# ASB1, Anthranilate synthase beta subunit 1, chloroplastic in Arabidopsis thaliana [Q42565]

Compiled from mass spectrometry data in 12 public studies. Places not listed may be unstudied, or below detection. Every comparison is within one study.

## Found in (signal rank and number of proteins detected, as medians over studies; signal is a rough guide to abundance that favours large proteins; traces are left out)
• seedling | no. 2700 of 6200 (4 studies, 1500 to 2900)
• whole plant | no. 2600 of 4300 (3 studies, 2400 to 2800)
• root | no. 3800 of 7300 (2 studies, 2500 to 5200)

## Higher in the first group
• 72 h white light vs 0 h (etiolated), in whole seedlings of Arabidopsis thaliana Col-0 grown 3 days in the dark: 2.6× (n=3)
• 96 h white light vs 0 h (etiolated), in whole seedlings of Arabidopsis thaliana Col-0 grown 3 days in the dark: 2.9× (n=3)
• carbon starvation vs control with carbon, in Arabidopsis thaliana Col-0 plants: 1.5× (n=4)
• nitrogen starvation vs control with nitrogen, in Arabidopsis thaliana Col-0 plants: 2.2× (n=4)
• carbon starvation vs control with carbon, in atg5 knockout, in Arabidopsis thaliana plants: 1.8× (n=4)
• nitrogen starvation vs control with nitrogen, in atg5 knockout, in Arabidopsis thaliana plants: 1.8× (n=4)
• nitrogen starvation vs control with nitrogen, in atg7 knockout, in Arabidopsis thaliana plants: 1.8× (n=4)

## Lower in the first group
• imbibed (48 h) vs after-ripened seeds, monosomal fraction, in seeds of Arabidopsis thaliana accession Cvi-0: 3.2× (n=3)
• Cvi-0 vs Col-0, imbibed seeds, monosomal fraction, in seeds of Arabidopsis thaliana accession Cvi-0 vs seeds of Arabidopsis thaliana accession Col-0: 3.5× (n=3)

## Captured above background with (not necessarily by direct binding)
• TurboID-ROP6 pull-down vs TurboID-YFP alone, both mock-treated, in streptavidin pull-downs from 7-day-old Arabidopsis thaliana seedlings expressing TurboID-Venus-ROP6 vs streptavidin pull-downs from 7-day-old Arabidopsis thaliana seedlings expressing TurboID-YFP: quantified only in ROP6 mock (n=3)